Title: NVIE_005430 – Archaeal coiled-coil protein, Nitrososphaera viennensis [A0A060HNF6]

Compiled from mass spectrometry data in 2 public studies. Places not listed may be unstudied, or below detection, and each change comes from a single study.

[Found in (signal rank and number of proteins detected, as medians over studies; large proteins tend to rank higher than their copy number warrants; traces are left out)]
- cultured cells [no. 460 of 1100 (2 studies, 280 to 630)]

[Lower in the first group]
- Nitrososphaera viennensis strain EN76 cultures | 0.1 mM vs 2 mM inorganic carbon, with catalase | 3.4× (n=9)
- Nitrososphaera viennensis strain EN76 cultures | 0 mM vs 0.25 mM inorganic carbon, with pyruvate | 2.7× (n=5)
- Nitrososphaera viennensis strain EN76 cultures | 0.1 mM vs 0.25 mM inorganic carbon, with pyruvate | 1.9× (n=5)